# Protein content of extracellular vesicles released by human HCC827 lung adenocarcinoma cells (1 to 256 of 3586)

Extracellular vesicles were collected from the conditioned medium of HCC827 cells, a gefitinib-sensitive human lung adenocarcinoma line that depends on mutant EGFR signalling. The vesicles were isolated by polymer-based precipitation, which enriches exosome-sized particles but also brings down soluble secreted proteins. Vesicles of this kind carry proteins between cells and are studied as possible carriers of drug resistance.

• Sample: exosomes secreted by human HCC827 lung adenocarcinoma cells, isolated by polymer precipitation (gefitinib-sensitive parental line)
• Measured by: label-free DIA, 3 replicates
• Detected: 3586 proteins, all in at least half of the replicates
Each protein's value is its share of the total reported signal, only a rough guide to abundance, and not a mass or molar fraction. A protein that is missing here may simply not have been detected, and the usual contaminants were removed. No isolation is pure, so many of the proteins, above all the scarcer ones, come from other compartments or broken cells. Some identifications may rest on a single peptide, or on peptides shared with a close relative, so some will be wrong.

1. LGALS3BP, Galectin-3-binding protein	37000 ppm
2. FN1, Fibronectin	34000 ppm
3. ACTB/ACTG1, Actin, cytoplasmic 1	33000 ppm
4. GAPDH, Glyceraldehyde-3-phosphate dehydrogenase	28000 ppm
5. KRT8, Keratin, type II cytoskeletal 8	26000 ppm
6. TNC, Tenascin	23000 ppm
7. PKM, Pyruvate kinase PKM	17000 ppm
8. APP, Amyloid-beta precursor protein	14000 ppm
9. TUBA1C, Tubulin alpha-1C chain	14000 ppm
10. APLP2, Amyloid beta precursor like protein 2	11000 ppm
11. LDHA, L-lactate dehydrogenase A chain	11000 ppm
12. KRT7, Keratin, type II cytoskeletal 7	9600 ppm
13. IDH1, Isocitrate dehydrogenase [NADP] cytoplasmic	9100 ppm
14. FASN, Fatty acid synthase	8300 ppm
15. LDHB, L-lactate dehydrogenase B chain	8300 ppm
16. PLAU, Urokinase-type plasminogen activator	7300 ppm
17. ACTN4, Alpha-actinin-4	7200 ppm
18. HSP90AA1, Heat shock protein HSP 90-alpha	6400 ppm
19. YWHAE, 14-3-3 protein epsilon	6100 ppm
20. ACTBL2, Beta-actin-like protein 2	6000 ppm
21. LAMC1, Laminin subunit gamma-1	6000 ppm
22. PGAM1, Phosphoglycerate mutase 1	5800 ppm
23. KPNB1, Importin subunit beta-1	5500 ppm
24. TUBA4A, Tubulin alpha-4A chain	5400 ppm
25. TUBB4A, Tubulin beta-4A chain	5200 ppm
26. TPI1, Triosephosphate isomerase	5100 ppm
27. ENO1, Alpha-enolase	5000 ppm
28. PGK1, Phosphoglycerate kinase 1	5000 ppm
29. EEF1A1, Elongation factor 1-alpha 1	4900 ppm
30. COL17A1, Collagen alpha-1(XVII) chain	4800 ppm
31. FLNA, Filamin-A	4200 ppm
32. HSP90AB1, Heat shock protein HSP 90-beta	4000 ppm
33. CCT2, T-complex protein 1 subunit beta	3900 ppm
34. HNRNPA1, Heterogeneous nuclear ribonucleoprotein A1	3800 ppm
35. AGRN, Agrin	3700 ppm
36. DYNC1H1, Cytoplasmic dynein 1 heavy chain 1	3600 ppm
37. VCP, Transitional endoplasmic reticulum ATPase	3400 ppm
38. ARPC1A, Actin-related protein 2/3 complex subunit 1A	3300 ppm
39. TUBB6, Tubulin beta-6 chain	3300 ppm
40. SLC2A1, Solute carrier family 2, facilitated glucose transporter member 1	3300 ppm
41. ECPAS, Proteasome adapter and scaffold protein ECM29	3200 ppm
42. HNRNPA2B1, Heterogeneous nuclear ribonucleoproteins A2/B1	3100 ppm
43. HSPG2, Basement membrane-specific heparan sulfate proteoglycan core protein	3000 ppm
44. PRMT1, Protein arginine N-methyltransferase 1	3000 ppm
45. PSAP, Prosaposin	2900 ppm
46. TUBB, Tubulin beta chain	2700 ppm
47. KDM1A, Lysine-specific histone demethylase 1A	2700 ppm
48. ZYG11B, Protein zyg-11 homolog B	2700 ppm
49. DDX17, Probable ATP-dependent RNA helicase DDX17	2600 ppm
50. MDP1, Magnesium-dependent phosphatase 1	2600 ppm
51. TGFBI, Transforming growth factor-beta-induced protein ig-h3	2500 ppm
52. TARS1, Threonine--tRNA ligase 1, cytoplasmic	2400 ppm
53. LCN2, Neutrophil gelatinase-associated lipocalin	2400 ppm
54. LAMA5, Laminin subunit alpha-5	2400 ppm
55. MYH9, Myosin-9	2300 ppm
56. CLSTN1, Calsyntenin-1	2300 ppm
57. EEF2, Elongation factor 2	2100 ppm
58. HLA-C, HLA class I histocompatibility antigen, C alpha chain	2100 ppm
59. TUBB3, Tubulin beta-3 chain	2100 ppm
60. LTA4H, Leukotriene A-4 hydrolase	2100 ppm
61. HSPA4, Heat shock 70 kDa protein 4	2100 ppm
62. KRT18, Keratin, type I cytoskeletal 18	2000 ppm
63. CNTN1, Contactin-1	2000 ppm
64. WDR1, WD repeat-containing protein 1	2000 ppm
65. RPSA, Small ribosomal subunit protein uS2	2000 ppm
66. TCP1, T-complex protein 1 subunit alpha	1900 ppm
67. HSPD1, 60 kDa heat shock protein, mitochondrial	1900 ppm
68. CORO1C, Coronin-1C	1900 ppm
69. EPB41L1, Band 4.1-like protein 1	1900 ppm
70. YWHAZ, 14-3-3 protein zeta/delta	1900 ppm
71. RPA1, Replication protein A 70 kDa DNA-binding subunit	1800 ppm
72. PAICS, Bifunctional phosphoribosylaminoimidazole carboxylase/phosphoribosylaminoimidazole succinocarboxamide synthetase	1800 ppm
73. KRT19, Keratin, type I cytoskeletal 19	1700 ppm
74. EEF1A2, Elongation factor 1-alpha 2	1700 ppm
75. GFPT1, Glutamine--fructose-6-phosphate aminotransferase [isomerizing] 1	1700 ppm
76. OS9, Protein OS-9	1700 ppm
77. HSP90B1, Endoplasmin	1700 ppm
78. SPTBN1, Spectrin beta chain, non-erythrocytic 1	1700 ppm
79. ATP6AP2, Renin receptor	1700 ppm
80. SRPX2, Sushi repeat-containing protein SRPX2	1700 ppm
81. LAMB1, Laminin subunit beta-1	1700 ppm
82. IPO5, Importin-5	1600 ppm
83. PLOD1, Procollagen-lysine,2-oxoglutarate 5-dioxygenase 1	1600 ppm
84. PPIA, Peptidyl-prolyl cis-trans isomerase A	1600 ppm
85. PYGL, Glycogen phosphorylase, liver form	1600 ppm
86. CLTC, Clathrin heavy chain 1	1600 ppm
87. PTPN6, Tyrosine-protein phosphatase non-receptor type 6	1600 ppm
88. MYL9, Myosin regulatory light polypeptide 9	1600 ppm
89. SPTAN1, Spectrin alpha chain, non-erythrocytic 1	1600 ppm
90. CFL1, Cofilin-1	1600 ppm
91. RPL23, Large ribosomal subunit protein uL14	1600 ppm
92. EEF1G, Elongation factor 1-gamma	1500 ppm
93. RNPEP, Aminopeptidase B	1400 ppm
94. SEC24A, Protein transport protein Sec24A	1400 ppm
95. POLR1A, DNA-directed RNA polymerase I subunit RPA1	1400 ppm
96. WDR12, Ribosome biogenesis protein WDR12	1400 ppm
97. NAE1, NEDD8-activating enzyme E1 regulatory subunit	1400 ppm
98. PYGB, Glycogen phosphorylase, brain form	1400 ppm
99. SPARC, SPARC	1400 ppm
100. HLA-A, HLA class I histocompatibility antigen, A alpha chain	1400 ppm
101. NAMPT, Nicotinamide phosphoribosyltransferase	1400 ppm
102. RARS1, Arginine--tRNA ligase, cytoplasmic	1300 ppm
103. CCT3, T-complex protein 1 subunit gamma	1300 ppm
104. CCT5, T-complex protein 1 subunit epsilon	1300 ppm
105. ACTN1, Alpha-actinin-1	1300 ppm
106. LANCL2, LanC-like protein 2	1300 ppm
107. RACK1, Small ribosomal subunit protein RACK1	1300 ppm
108. RAN, GTP-binding nuclear protein Ran	1300 ppm
109. ATIC, Bifunctional purine biosynthesis protein ATIC	1300 ppm
110. AKR1A1, Aldo-keto reductase family 1 member A1	1200 ppm
111. FUCA2, Plasma alpha-L-fucosidase	1200 ppm
112. PPP1CB, Serine/threonine-protein phosphatase PP1-beta catalytic subunit	1200 ppm
113. GARS1, Glycine--tRNA ligase	1200 ppm
114. EIF4A1, Eukaryotic initiation factor 4A-I	1200 ppm
115. TKT, Transketolase	1200 ppm
116. ASS1, Argininosuccinate synthase	1200 ppm
117. PPL, Periplakin	1200 ppm
118. THBS1, Thrombospondin-1	1200 ppm
119. CUL1, Cullin-1	1200 ppm
120. LAMB3, Laminin subunit beta-3	1200 ppm
121. XPOT, Exportin-T	1200 ppm
122. CPE, Carboxypeptidase E	1200 ppm
123. EIF2S1, Eukaryotic translation initiation factor 2 subunit 1	1200 ppm
124. AP3M2, AP-3 complex subunit mu-2	1100 ppm
125. ALDOA, Fructose-bisphosphate aldolase A	1100 ppm
126. PLEC, Plectin	1100 ppm
127. SYNE1, Nesprin-1	1100 ppm
128. MYG1, MYG1 exonuclease	1100 ppm
129. GON7, EKC/KEOPS complex subunit GON7	1100 ppm
130. XRCC5, X-ray repair cross-complementing protein 5	1100 ppm
131. ACTR2, Actin-related protein 2	1100 ppm
132. EIF3B, Eukaryotic translation initiation factor 3 subunit B	1100 ppm
133. PPP2CA, Serine/threonine-protein phosphatase 2A catalytic subunit alpha isoform	1100 ppm
134. GSTP1, Glutathione S-transferase P	1100 ppm
135. MDH1, Malate dehydrogenase, cytoplasmic	1100 ppm
136. TSNAX, Translin-associated protein X	1100 ppm
137. LAMC2, Laminin subunit gamma-2	1100 ppm
138. DHX15, ATP-dependent RNA helicase DHX15	1100 ppm
139. B2M, Beta-2-microglobulin	1000 ppm
140. CTNNB1, Catenin beta-1	1000 ppm
141. GALC, Galactocerebrosidase	1000 ppm
142. GPS1, COP9 signalosome complex subunit 1	1000 ppm
143. VPS35, Vacuolar protein sorting-associated protein 35	1000 ppm
144. RPLP1, Large ribosomal subunit protein P1	1000 ppm
145. FBLN1, Fibulin-1	1000 ppm
146. MAT2A, S-adenosylmethionine synthase isoform type-2	1000 ppm
147. PFN1, Profilin-1	1000 ppm
148. PRPF19, Pre-mRNA-processing factor 19	1000 ppm
149. OTUB1, Ubiquitin thioesterase OTUB1	990 ppm
150. ACVR1B, Activin receptor type-1B	980 ppm, detected in 2 of 3
151. PSMA6, Proteasome subunit alpha type-6	980 ppm
152. TUBB4B, Tubulin beta-4B chain	980 ppm
153. SF3B3, Splicing factor 3B subunit 3	960 ppm
154. CCN1, CCN family member 1	940 ppm
155. CCT6A, T-complex protein 1 subunit zeta	940 ppm
156. DHX9, ATP-dependent RNA helicase A	930 ppm
157. IPO7, Importin-7	930 ppm
158. XRCC6, X-ray repair cross-complementing protein 6	910 ppm
159. FUCA1, Tissue alpha-L-fucosidase	910 ppm
160. CTSH, Pro-cathepsin H	900 ppm
161. OPA1, Dynamin-like GTPase OPA1, mitochondrial	890 ppm
162. PBK, Lymphokine-activated killer T-cell-originated protein kinase	890 ppm
163. PRDX6, Peroxiredoxin-6	890 ppm
164. FJX1, Four-jointed box protein 1	880 ppm
165. COPS3, COP9 signalosome complex subunit 3	880 ppm
166. ANXA1, Annexin A1	870 ppm
167. MCM2, DNA replication licensing factor MCM2	860 ppm
168. SEPTIN7, Septin-7	860 ppm
169. PPP2R1A, Serine/threonine-protein phosphatase 2A 65 kDa regulatory subunit A alpha isoform	860 ppm
170. ACTR3, Actin-related protein 3	860 ppm
171. CD9, CD9 antigen	830 ppm
172. TRMT11, tRNA (guanine(10)-N(2))-methyltransferase TRMT11	830 ppm
173. EIF3L, Eukaryotic translation initiation factor 3 subunit L	830 ppm
174. UBA1, Ubiquitin-like modifier-activating enzyme 1	830 ppm
175. CLU, Clusterin	830 ppm
176. TFRC, Transferrin receptor protein 1	820 ppm
177. GANAB, Neutral alpha-glucosidase AB	820 ppm
178. NID1, Nidogen-1	820 ppm
179. AP1G1, AP-1 complex subunit gamma-1	810 ppm
180. IMPDH2, Inosine-5'-monophosphate dehydrogenase 2	800 ppm
181. F10, Coagulation factor X	800 ppm
182. HSPA8, Heat shock cognate 71 kDa protein	800 ppm
183. HNRNPK, Heterogeneous nuclear ribonucleoprotein K	800 ppm
184. VPS28, Vacuolar protein sorting-associated protein 28 homolog	800 ppm
185. DPYSL2, Dihydropyrimidinase-related protein 2	800 ppm
186. XPO1, Exportin-1	790 ppm
187. ISOC1, Isochorismatase domain-containing protein 1	790 ppm
188. AHCY, Adenosylhomocysteinase	790 ppm
189. OGT, UDP-N-acetylglucosamine--peptide N-acetylglucosaminyltransferase 110 kDa subunit	790 ppm
190. PSMC5, 26S proteasome regulatory subunit 8	780 ppm
191. EIF3D, Eukaryotic translation initiation factor 3 subunit D	780 ppm
192. NT5E, 5'-nucleotidase	770 ppm
193. SLC3A2, Amino acid transporter heavy chain SLC3A2	770 ppm
194. PTX3, Pentraxin-related protein PTX3	760 ppm
195. FBLN2, Fibulin-2	760 ppm
196. ACLY, ATP-citrate synthase	760 ppm
197. IQGAP1, Ras GTPase-activating-like protein IQGAP1	740 ppm
198. RPAP1, RNA polymerase II-associated protein 1	740 ppm
199. YWHAQ, 14-3-3 protein theta	740 ppm
200. CCT7, T-complex protein 1 subunit eta	730 ppm
201. HNRNPAB, Heterogeneous nuclear ribonucleoprotein A/B	730 ppm
202. TRIM28, Transcription intermediary factor 1-beta	730 ppm
203. PAFAH1B1, Platelet-activating factor acetylhydrolase IB subunit beta	730 ppm
204. CCT4, T-complex protein 1 subunit delta	720 ppm
205. CFB, Complement factor B	720 ppm
206. CD81, CD81 antigen	720 ppm
207. NPM1, Nucleophosmin	720 ppm
208. CD109, CD109 antigen	720 ppm
209. COPA, Coatomer subunit alpha	720 ppm
210. VCAN, Versican core protein	710 ppm
211. RPS3, Small ribosomal subunit protein uS3	710 ppm
212. QSOX1, Sulfhydryl oxidase 1	710 ppm
213. KTN1, Kinectin	710 ppm
214. EPRS1, Bifunctional glutamate/proline--tRNA ligase	710 ppm
215. ADAR, Double-stranded RNA-specific adenosine deaminase	700 ppm
216. CTSC, Dipeptidyl peptidase 1	700 ppm
217. EZR, Ezrin	700 ppm
218. DDX5, Probable ATP-dependent RNA helicase DDX5	700 ppm
219. RBBP7, Histone-binding protein RBBP7	690 ppm
220. NOMO1, BOS complex subunit NOMO1	690 ppm
221. EIF3F, Eukaryotic translation initiation factor 3 subunit F	690 ppm
222. HSPA1A/HSPA1B, Heat shock 70 kDa protein 1A	690 ppm
223. MEMO1, Protein MEMO1	680 ppm
224. ATP6V1A, V-type proton ATPase catalytic subunit A	680 ppm
225. XPO5, Exportin-5	680 ppm
226. ANXA2, Annexin A2	680 ppm
227. NAPSA, Napsin-A	670 ppm
228. RANBP1, Ran-specific GTPase-activating protein	670 ppm
229. ARF4, ADP-ribosylation factor 4	660 ppm
230. SEPTIN2, Septin-2	660 ppm
231. NAP1L1, Nucleosome assembly protein 1-like 1	660 ppm
232. HADHA, Trifunctional enzyme subunit alpha, mitochondrial	650 ppm
233. NUCB1, Nucleobindin-1	650 ppm
234. CSE1L, Exportin-2	650 ppm
235. UGDH, UDP-glucose 6-dehydrogenase	650 ppm
236. CTSA, Lysosomal protective protein	640 ppm
237. PDCD6, Programmed cell death protein 6	640 ppm
238. TGFB2, Transforming growth factor beta-2 proprotein	640 ppm
239. TAGLN2, Transgelin-2	640 ppm
240. CDC42, Cell division control protein 42 homolog	640 ppm
241. HSPA4L, Heat shock 70 kDa protein 4L	630 ppm
242. EXOC2, Exocyst complex component 2	630 ppm
243. MYBBP1A, Myb-binding protein 1A	630 ppm
244. HNRNPD, Heterogeneous nuclear ribonucleoprotein D0	620 ppm
245. LARS1, Leucine--tRNA ligase, cytoplasmic	610 ppm
246. MCMBP, Mini-chromosome maintenance complex-binding protein	600 ppm
247. GPC1, Glypican-1	600 ppm
248. UGP2, UTP--glucose-1-phosphate uridylyltransferase	600 ppm
249. FKBP4, Peptidyl-prolyl cis-trans isomerase FKBP4	590 ppm
250. DPP9, Dipeptidyl peptidase 9	580 ppm
251. RILPL1, RILP-like protein 1	580 ppm
252. LMNA, Prelamin-A/C	580 ppm
253. MIOS, GATOR2 complex protein MIOS	580 ppm
254. EIF2B5, Translation initiation factor eIF2B subunit epsilon	580 ppm
255. EPCAM, Epithelial cell adhesion molecule	580 ppm
256. TTC39A, Tetratricopeptide repeat protein 39A	580 ppm

Secreted and extracellular-matrix proteins such as fibronectin, tenascin, laminin gamma-1, perlecan and agrin rank near the top alongside galectin-3-binding protein, APP and APLP2, all frequently reported in tumour-cell vesicle preparations. Cytosolic glycolytic enzymes, 14-3-3 proteins and HSP90 are also prominent, as is typical of exosome cargo. Because precipitation co-isolates non-vesicular secreted proteins and material from the culture medium, not every protein here is necessarily inside vesicles.